## PPP2R2A, Serine/threonine-protein phosphatase 2A 55 kDa regulatory subunit B alpha isoform, Sus scrofa [Q29090]

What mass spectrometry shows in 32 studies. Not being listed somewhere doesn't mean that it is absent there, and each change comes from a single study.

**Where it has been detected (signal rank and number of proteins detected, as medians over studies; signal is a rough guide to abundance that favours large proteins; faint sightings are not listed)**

- monocyte-derived macrophages  no. 110 of 170 (1 study)
- caudate nucleus  no. 650 of 5100 (1 study)
- monocyte-derived macrophages (Sus scrofa with Suid alphaherpesvirus 1)  no. 140 of 200 (1 study)
- right atrium  no. 860 of 5200 (1 study)
- right ventricle  no. 860 of 5000 (1 study)
- left atrium  no. 910 of 5200 (1 study)
- left ventricle  no. 940 of 5000 (1 study)
- pancreatic ductal organoids  no. 1200 of 8300 (1 study)
- cerebral cortex  no. 940 of 4600 (1 study)
- WSL cells  no. 890 of 3600 (1 study)
- small intestine submucosa  no. 550 of 1300 (1 study)
- muscle satellite cells  no. 800 of 2700 (1 study)
- peripheral blood mononuclear cells  no. 890 of 2800 (1 study)
- endometrium  no. 1200 of 5100 (1 study)
- artery  no. 820 of 2100 (1 study)
- skeletal muscle  no. 910 of 2600 (2 studies, 680 to 1100)
- longissimus dorsi muscle  no. 1300 of 5100 (1 study)
- lung lower lobe  no. 1000 of 3200 (1 study)
- breast  no. 920 of 2200 (1 study)
- anterior pituitary cells  no. 1600 of 6400 (1 study)
- heart  no. 740 of 1400 (1 study)
- IPEC-J2 cells  no. 940 of 2000 (1 study)
- heart left ventricle  no. 760 of 1300 (1 study)
- lung upper lobe  no. 1100 of 2900 (1 study)
- jejunum (Sus scrofa domesticus with Porcine epidemic diarrhea virus)  no. 800 of 1300 (1 study)
- granulosa cells  no. 1400 of 3700 (2 studies, 1100 to 1600)
- vocal fold  no. 900 of 1600 (1 study)
- adenohypophysis  no. 1200 of 2600 (1 study)
- skeletal muscle (upper arm)  no. 920 of 1600 (1 study)
- stomach fundus  no. 1100 of 2400 (1 study)
- skeletal muscle (thigh)  no. 970 of 1700 (1 study)
- heart  no. 1100 of 2000 (2 studies, 900 to 1200)
- pancreas  no. 1900 of 6500 (2 studies, 1600 to 2200)
- jejunum  no. 860 of 1300 (1 study)
- lung  no. 1600 of 4600 (1 study)
- lung  no. 1200 of 2400 (1 study)
- IPEC-J2 cells (Sus scrofa with Salmonella enterica)  no. 1100 of 2100 (1 study)
- kidney  no. 1600 of 3300 (1 study)
- ileum  no. 1600 of 3300 (1 study)
- airway leukocytes  no. 1300 of 2400 (1 study)
- fermented sausage (Sus scrofa with Lactococcus lactis)  no. 1200 of 1900 (1 study)
- liver  no. 2100 of 5600 (1 study)
- distal colon  no. 1800 of 3200 (1 study)
- cecum  no. 2000 of 3500 (1 study)
- stomach pylorus  no. 2000 of 3000 (1 study)
- jejunum  no. 2200 of 3500 (1 study)
- duodenum  no. 2300 of 3500 (1 study)
- proximal colon  no. 2300 of 3500 (1 study)

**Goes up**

- longissimus dorsi muscle of large-body Lijiang pigs | 6 months vs 0 months old, large-body Lijiang pigs | 1.5-fold (n=3)

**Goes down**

- monocyte-derived macrophages differentiated in culture from blood of domestic pigs | African swine fever virus infection (24 h) vs mock infection | 2-fold (n=3)
- skeletal muscle (tibialis cranialis) of 3.5-month-old pigs | Duchenne muscular dystrophy model (DMD exon 52 deletion) vs wild type | 1.6-fold (n=3)